Title: Protein content of healthy mouse colon tissue (rows 1–308 of 2465)

Whole colon tissue was taken from untreated control mice. They served as the healthy reference in a study of dextran sulfate sodium (DSS) colitis and its treatment with evodiamine, an alkaloid from Tetradium ruticarpum. Proteins were measured by label-free mass spectrometry.

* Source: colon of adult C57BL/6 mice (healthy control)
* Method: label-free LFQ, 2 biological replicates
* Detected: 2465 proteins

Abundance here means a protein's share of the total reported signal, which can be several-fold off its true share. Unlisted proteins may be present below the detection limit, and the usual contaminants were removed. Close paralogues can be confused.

Rank	Symbol	Protein name	Abundance (%)
1	Myh11	Myosin-11	4.4
2	Acta2	Actin, aortic smooth muscle	3.9
3	Flna	Filamin-A	2.6
4	Tpm2	Tpm2 protein	2.4
5	Des	Desmin	1.8
6	Hist1h2bp/H2bc12/H2bc3/…	Histone H2B type 1-P	1.7
7	Krt8	Keratin, type II cytoskeletal 8	1.7
8	H4c1	Histone H4	1.6
9	Tpm1	Tropomyosin alpha-1 chain	1.5
10	Alb	Albumin	1.5
11	Krt19	Keratin, type I cytoskeletal 19	1.4
12	Hbb-bs	Beta-globin	1.3
13	Clca1	Calcium-activated chloride channel regulator 1	1.3
14	Tagln	Transgelin	1.2
15	Fcgbp	Mucin-2	1.1
16	H2aj/H2ac20/Hist2h2aa1	Histone H2A.J	0.84
17	H2ax	Histone H2AX	0.84
18	Slc25a5	ADP/ATP translocase 2	0.8
19	Eef1a1/Eef1a2	Elongation factor 1-alpha 1	0.77
20	Atp5f1a	ATP synthase F(1) complex subunit alpha, mitochondrial	0.73
21	Agr2	Anterior gradient protein 2 homolog	0.72
22	Hspa8	Heat shock cognate 71 kDa protein	0.68
23	H3c2/H3c1/H3-3a/…	Histone H3.2	0.67
24	Hba	Hemoglobin subunit alpha	0.65
25	Tuba1b	Tubulin alpha-1B chain	0.63
26	Muc2	Mucin-2	0.63
27	Vim	Vimentin	0.61
28	H1-2	Histone H1.2	0.6
29	Ppia	Peptidyl-prolyl cis-trans isomerase A	0.54
30	Cnn1	Calponin-1	0.53
31	Pdia3	Protein disulfide-isomerase A3	0.51
32	Csrp1	Cysteine and glycine-rich protein 1	0.51
33	Vcl	Vinculin	0.5
34	Lmna	Prelamin-A/C	0.48
35	Hspa5	Endoplasmic reticulum chaperone BiP	0.47
36	Atp5f1b	ATP synthase F(1) complex catalytic subunit beta, mitochondrial	0.47
37	Gapdh	Glyceraldehyde-3-phosphate dehydrogenase	0.47
38	Myh9	Myosin-9	0.44
39	Col6a3	Collagen, type VI, alpha 3	0.44
40	Eno1	Alpha-enolase	0.44
41	Actb/Actg1	Actin, cytoplasmic 1	0.43
42	Atp1a1	Sodium/potassium-transporting ATPase subunit alpha-1	0.42
43	Hsp90ab1	Heat shock protein HSP 90-beta	0.42
44	Tln1	Talin-1	0.42
45	Myl6	Myosin light polypeptide 6	0.42
46	P4hb	Protein disulfide-isomerase	0.41
47	Mdh2	Malate dehydrogenase, mitochondrial	0.37
48	Pkm	Pyruvate kinase PKM	0.36
49	Hsp90b1	Endoplasmin	0.34
50	Plec	Plectin	0.33
51	Eef2	Elongation factor 2	0.33
52	Actn4	Alpha-actinin-4	0.32
53	Ldha	L-lactate dehydrogenase A chain	0.32
54	Flnc	Filamin-C	0.31
55	Tpi1	Triosephosphate isomerase	0.29
56	Ywhae	14-3-3 protein epsilon	0.28
57	Cltc	Clathrin heavy chain 1	0.28
58	Pfn1	Profilin-1	0.28
59	Cald1	Caldesmon 1	0.27
60	Mptx1	Pentraxin family member	0.27
61	Hnrnpa2b1	Heterogeneous nuclear ribonucleoproteins A2/B1	0.27
62	Lgals4	Galectin-4	0.27
63	Ckb	Creatine kinase B-type	0.27
64	Calr	Calreticulin	0.27
65	Fhl1	Four and a half LIM domains protein 1	0.26
66	Prdx1	Peroxiredoxin-1	0.26
67	Aldoa	Fructose-bisphosphate aldolase A	0.26
68	Mylk	Myosin light chain kinase, smooth muscle	0.25
69	Myh14	Myosin-14	0.25
70	Ahnak	AHNAK nucleoprotein	0.24
71	Tkt	Transketolase	0.24
72	Nme2	Nucleoside diphosphate kinase B	0.23
73	Adh1	Alcohol dehydrogenase 1	0.23
74	Prdx6	Peroxiredoxin-6	0.23
75	Pgk1	Phosphoglycerate kinase 1	0.22
76	Ckmt1	Creatine kinase U-type, mitochondrial	0.22
77	Synm	Synemin	0.22
78	S100a6	Protein S100-A6	0.22
79	Col6a1	Collagen alpha-1(VI) chain	0.21
80	Dstn	Destrin	0.21
81	Anxa2	Annexin A2	0.21
82	Gfpt1	Glutamine--fructose-6-phosphate aminotransferase [isomerizing] 1	0.21
83	Krt18	Keratin, type I cytoskeletal 18	0.2
84	Tubb4b	Tubulin beta-4B chain	0.2
85	Actn1	F-actin cross-linking protein	0.2
86	Myl9	Myosin regulatory light polypeptide 9	0.2
87	Aldh2	Aldehyde dehydrogenase, mitochondrial	0.19
88	Ywhaz	14-3-3 protein zeta/delta	0.19
89	Mtx2	Metaxin-2	0.19
90	Hspd1	60 kDa heat shock protein, mitochondrial	0.19
91	Tpm3	Tpm3 protein	0.18
92	Sptan1	Spectrin alpha chain, non-erythrocytic 1	0.18
93	Txn	Thioredoxin	0.18
94	Anxa6	Annexin A6	0.18
95	Mdh1	Malate dehydrogenase, cytoplasmic	0.18
96	Pgm5	Phosphoglucomutase-like protein 5	0.17
97	Rrbp1	Ribosome-binding protein 1	0.17
98	Aco2	Aconitate hydratase, mitochondrial	0.17
99	Cfl1	Cofilin-1	0.17
100	Igh	Igh protein	0.16
101	Flnb	Filamin-B	0.16
102	Sptbn1	Spectrin beta chain, non-erythrocytic 1	0.16
103	Aldh1b1	Aldehyde dehydrogenase X, mitochondrial	0.16
104	Hspb1	Heat shock protein beta-1	0.16
105	Lgals1	Galectin-1	0.16
106	Rps3	Small ribosomal subunit protein uS3	0.16
107	Wdr1	WD repeat-containing protein 1	0.15
108	Gsn	Gelsolin	0.15
109	Hmgb1	High mobility group protein B1	0.15
110	Ppib	Peptidyl-prolyl cis-trans isomerase B	0.15
111	Vil1	Villin-1	0.15
112	Actg1	Gamma actin-like protein	0.15
113	Hnrnpk	Heterogeneous nuclear ribonucleoprotein K	0.15
114	Rpn1	Dolichyl-diphosphooligosaccharide--protein glycosyltransferase subunit 1	0.15
115	Cs	Citrate synthase, mitochondrial	0.14
116	Msn	Moesin	0.14
117	Vdac1	Non-selective voltage-gated ion channel VDAC1	0.14
118	Eif4a1	Eukaryotic initiation factor 4A-I	0.14
119	Rps3a	Small ribosomal subunit protein eS1	0.14
120	Hspg2	Basement membrane-specific heparan sulfate proteoglycan core protein	0.14
121	Vcp	Transitional endoplasmic reticulum ATPase	0.14
122	Anxa5	Annexin A5	0.14
123	Dync1h1	Cytoplasmic dynein 1 heavy chain 1	0.14
124	Nans	N-acetylneuraminate-9-phosphate synthase	0.14
125	Col6a2	Collagen alpha-2(VI) chain	0.13
126	Uqcrc1	Cytochrome b-c1 complex subunit 1, mitochondrial	0.13
127	Idh1	Isocitrate dehydrogenase [NADP] cytoplasmic	0.13
128	Iqgap1	Ras GTPase-activating-like protein IQGAP1	0.13
129	Selenbp1/Selenbp2	Methanethiol oxidase	0.13
130	Amy2a5	Pancreatic alpha-amylase 2a5	0.13
131	Uqcrc2	Cytochrome b-c1 complex subunit 2, mitochondrial	0.13
132	Pdia4	Protein disulfide-isomerase A4	0.13
133	Cavin1	Caveolae-associated protein 1	0.12
134	Gpi	Glucose-6-phosphate isomerase	0.12
135	H1-4	Histone H1.4	0.12
136	Rpl4	Large ribosomal subunit protein uL4	0.12
137	Hspe1	10 kDa heat shock protein, mitochondrial	0.12
138	Atp1b1	Sodium/potassium-transporting ATPase subunit beta-1	0.12
139	Rps9	Small ribosomal subunit protein uS4	0.12
140	Gdi2	Rab GDP dissociation inhibitor beta	0.12
141	Rps19	Small ribosomal subunit protein eS19	0.11
142	Krt20	Keratin, type I cytoskeletal 20	0.11
143	Dpysl2	Dihydropyrimidinase-related protein 2	0.11
144	Rack1	Small ribosomal subunit protein RACK1	0.11
145	Fbn1	Fibrillin-1	0.11
146	Maoa	Amine oxidase [flavin-containing] A	0.11
147	Ccdc158	Coiled-coil domain-containing protein 158	0.11
148	Hsp90aa1	Heat shock protein HSP 90-alpha	0.11
149	Ncl	Nucleolin	0.11
150	Idh3a	Isocitrate dehydrogenase [NAD] subunit alpha, mitochondrial	0.11
151	Copa	Coatomer subunit alpha	0.11
152	Lgals3	Galectin-3	0.11
153	Ca2	Carbonic anhydrase 2	0.11
154	Rps8	Small ribosomal subunit protein eS8	0.1
155	Gm20425		0.1
156	Got2	Aspartate aminotransferase, mitochondrial	0.1
157	Cap1	Adenylyl cyclase-associated protein 1	0.1
158	Gmds	GDP-mannose 4,6 dehydratase	0.1
159	Pygb	Glycogen phosphorylase, brain form	0.1
160	Smtn	Smoothelin	0.1
161	Rps2	Small ribosomal subunit protein uS5	0.1
162	Gstm2	Glutathione S-transferase Mu 2	0.1
163	Anxa4	Annexin A4	0.1
164	Uba1	Ubiquitin-like modifier-activating enzyme 1	0.098
165	Rps27a	Ubiquitin-ribosomal protein eS31 fusion protein	0.098
166	Gne	Bifunctional UDP-N-acetylglucosamine 2-epimerase/N-acetylmannosamine kinase	0.097
167	Rpsa	Small ribosomal subunit protein uS2	0.097
168	Rpl3	Large ribosomal subunit protein uL3	0.097
169	Hnrnpu	Heterogeneous nuclear ribonucleoprotein U	0.096
170	Tagln2	Transgelin-2	0.096
171	Etfa	Electron transfer flavoprotein subunit alpha, mitochondrial	0.095
172	Vdac2	Non-selective voltage-gated ion channel VDAC2	0.095
173	Rps12	Small ribosomal subunit protein eS12	0.095
174	Rpl18	Large ribosomal subunit protein eL18	0.095
175	Ahcy	Adenosylhomocysteinase	0.095
176	Gsto1	Glutathione S-transferase omega-1	0.095
177	Atp5po	ATP synthase peripheral stalk subunit OSCP, mitochondrial	0.094
178	Taldo1	Transaldolase	0.093
179	Coro1c	Coronin-1C	0.093
180	Atp5f1c	ATP synthase F(1) complex subunit gamma, mitochondrial	0.093
181	Ca1	Carbonic anhydrase 1	0.093
182	Gm6793	Heterogeneous nuclear ribonucleoprotein A3	0.092
183	Rps16	Small ribosomal subunit protein uS9	0.092
184	Atp2a2	Sarcoplasmic/endoplasmic reticulum calcium ATPase 2	0.091
185	Hspa9	Stress-70 protein, mitochondrial	0.091
186	Cmpk1	UMP-CMP kinase	0.091
187	Rplp2	Large ribosomal subunit protein P2	0.091
188	Rps18	Small ribosomal subunit protein uS13	0.091
189	Rab1a	Ras-related protein Rab-1A	0.09
190	Rpl7a	Large ribosomal subunit protein eL8	0.09
191	Tgm2	Protein-glutamine gamma-glutamyltransferase 2	0.089
192	Slc25a3	Solute carrier family 25 member 3	0.089
193	Ogdh	2-oxoglutarate dehydrogenase complex component E1	0.089
194	Eef1g	Elongation factor 1-gamma	0.089
195	Cdh17	Cadherin-17	0.089
196	Pcbp1	Poly(rC)-binding protein 1	0.088
197	Rpl6	Large ribosomal subunit protein eL6	0.088
198	Txndc5	Thioredoxin domain-containing protein 5	0.088
199	Fasn	Fatty acid synthase	0.087
200	Gstm1	Glutathione S-transferase Mu 1	0.086
201	Rplp0	Large ribosomal subunit protein uL10	0.085
202	Acly	ATP-citrate synthase	0.084
203	Suclg2	Succinate--CoA ligase [GDP-forming] subunit beta, mitochondrial	0.084
204	Aoc3	Amine oxidase [copper-containing] 3	0.083
205	Gstp1/Gstp2	Glutathione S-transferase P 1	0.082
206	Hadha	Trifunctional enzyme subunit alpha, mitochondrial	0.082
207	Ddx5	Probable ATP-dependent RNA helicase DDX5	0.082
208	Rps5	Small ribosomal subunit protein uS7	0.081
209	Glud1	Glutamate dehydrogenase 1, mitochondrial	0.081
210	Tnc	Tenascin	0.08
211	Ezr	Ezrin	0.079
212	Pdlim7	PDZ and LIM domain protein 7	0.079
213	Sqor	Sulfide:quinone oxidoreductase, mitochondrial	0.079
214	Atp5pd	ATP synthase peripheral stalk subunit d, mitochondrial	0.079
215	Pdxdc1	Pyridoxal-dependent decarboxylase domain-containing protein 1	0.078
216	Cbr1	Carbonyl reductase [NADPH] 1	0.078
217	Rps4x	Small ribosomal subunit protein eS4	0.077
218	Idh2	Isocitrate dehydrogenase [NADP], mitochondrial	0.077
219	Rpl10a	Large ribosomal subunit protein uL1	0.076
220	Ethe1	Persulfide dioxygenase ETHE1, mitochondrial	0.076
221	Pgd	6-phosphogluconate dehydrogenase, decarboxylating	0.076
222	Fn1	Fibronectin	0.075
223	Anxa1	Annexin A1	0.075
224	Lmnb1	Lamin-B1	0.075
225	Postn	Periostin	0.075
226	Ehd2	EH domain-containing protein 2	0.075
227	Lum	Lumican	0.075
228	Pdlim3	PDZ and LIM domain protein 3	0.074
229	Immt	MICOS complex subunit Mic60	0.074
230	Pdia6	Protein disulfide-isomerase A6	0.074
231	Rpl14	Large ribosomal subunit protein eL14	0.074
232	H1-5	Histone H1.5	0.074
233	Ran/Rasl2-9	GTP-binding nuclear protein Ran	0.073
234	Mvp	Major vault protein	0.073
235	Cav1	Caveolin-1	0.072
236	Canx	Calnexin	0.072
237	Pgam1	Phosphoglycerate mutase 1	0.072
238	Sdha	Succinate dehydrogenase [ubiquinone] flavoprotein subunit, mitochondrial	0.072
239	Ctnna1	Catenin alpha-1	0.072
240	Ganab	Neutral alpha-glucosidase AB	0.071
241	Hspa1a/Hspa1b	Heat shock 70 kDa protein 1A	0.071
242	Serpinb1a	Leukocyte elastase inhibitor A	0.071
243	Cct8	T-complex protein 1 subunit theta	0.071
244	Prdx2	Peroxiredoxin-2	0.07
245	Rpl13	Large ribosomal subunit protein eL13	0.07
246	Hadhb	Trifunctional enzyme subunit beta, mitochondrial	0.069
247	Lpp	Lipoma-preferred partner homolog	0.069
248	Anxa11	Annexin A11	0.069
249	Col12a1	Collagen alpha-1(XII) chain	0.069
250	Cox4i1	Cytochrome c oxidase subunit 4 isoform 1, mitochondrial	0.069
251	Phb2	Prohibitin-2	0.068
252	Tm9sf2	Transmembrane 9 superfamily member 2	0.067
253	Mif	Macrophage migration inhibitory factor	0.066
254	Epcam	Epithelial cell adhesion molecule	0.066
255	Igkc	Immunoglobulin kappa constant	0.066
256	Itgb1	Integrin beta-1	0.065
257	Actr3	Actin-related protein 3	0.064
258	Rpl27	Large ribosomal subunit protein eL27	0.064
259	Psap	Prosaposin	0.064
260	Akr1b1	Aldo-keto reductase family 1 member B1	0.064
261	Rpl7	Large ribosomal subunit protein uL30	0.064
262	Rpl17	Large ribosomal subunit protein uL22	0.064
263	Ddost	Dolichyl-diphosphooligosaccharide--protein glycosyltransferase 48 kDa subunit	0.063
264	Ang4	Angiogenin-4	0.063
265	Tpm4	Tropomyosin alpha-4 chain	0.063
266	Atp5pb	ATP synthase peripheral stalk subunit b, mitochondrial	0.063
267	Acaa2	3-ketoacyl-CoA thiolase, mitochondrial	0.063
268	H1-0	Histone H1.0	0.063
269	Hdlbp	Vigilin	0.063
270	Rpl28	Large ribosomal subunit protein eL28	0.062
271	Ppp2r1a	Serine/threonine-protein phosphatase 2A 65 kDa regulatory subunit A alpha isoform	0.062
272	Rpl11	Large ribosomal subunit protein uL5	0.061
273	Snd1	Staphylococcal nuclease domain-containing protein 1	0.061
274	Hk1	Hexokinase-1	0.061
275	Cct4	T-complex protein 1 subunit delta	0.06
276	Etfb	Electron transfer flavoprotein subunit beta	0.06
277	Lrrc59	Leucine-rich repeat-containing protein 59	0.06
278	Pabpc1	Polyadenylate-binding protein 1	0.06
279	Sfn	14-3-3 protein sigma	0.06
280	Hnrnpd	Heterogeneous nuclear ribonucleoprotein D0	0.06
281	Rpl8	Large ribosomal subunit protein uL2	0.06
282	Tns1	Tensin 1	0.059
283	Rpl18a	Large ribosomal subunit protein eL20	0.059
284	Psme1	Proteasome activator complex subunit 1	0.059
285	Rps11	Small ribosomal subunit protein uS17	0.058
286	Pla2g4c	Cytosolic phospholipase A2 gamma	0.058
287	Cox6b1	Cytochrome c oxidase subunit 6B1	0.058
288	Rab11b/Rab11a	Ras-related protein Rab-11B	0.058
289	Lcp1	Plastin-2	0.058
290	Scin	Scinderin	0.058
291	Acads	Short-chain specific acyl-CoA dehydrogenase, mitochondrial	0.057
292	Capzb	F-actin-capping protein subunit beta	0.057
293	Copb2	Coatomer subunit beta'	0.057
294	Lamc1	Laminin subunit gamma-1	0.056
295	Sfpq	Splicing factor, proline- and glutamine-rich	0.056
296	Ppp1cb	Serine/threonine-protein phosphatase PP1-beta catalytic subunit	0.056
297	Pebp1	Phosphatidylethanolamine-binding protein 1	0.056
298	Uqcrfs1	Cytochrome b-c1 complex subunit Rieske, mitochondrial	0.056
299	Cox5a	Cytochrome c oxidase subunit 5A, mitochondrial	0.056
300	Cct2	T-complex protein 1 subunit beta	0.056
301	Rpl35a	Large ribosomal subunit protein eL33	0.055
302	Dcn	Decorin	0.055
303	Hmgcs2	Hydroxymethylglutaryl-CoA synthase, mitochondrial	0.055
304	Eif5a/Eif5a2	Eukaryotic translation initiation factor 5A-1	0.055
305	Ppa1	Inorganic pyrophosphatase	0.055
306	Stip1	Stress-induced-phosphoprotein 1	0.055
307	Acat1	Acetyl-CoA acetyltransferase, mitochondrial	0.055
308	Rps10	Small ribosomal subunit protein eS10	0.055

The most abundant proteins come from the muscular wall: smooth-muscle myosin (Myh11), smooth-muscle actin (Acta2), desmin, tropomyosins and transgelin. Epithelial keratins 8 and 19 and goblet-cell secretory proteins such as Muc2, Clca1 and Agr2 represent the mucosa. Albumin and haemoglobin chains mostly reflect blood retained in the tissue.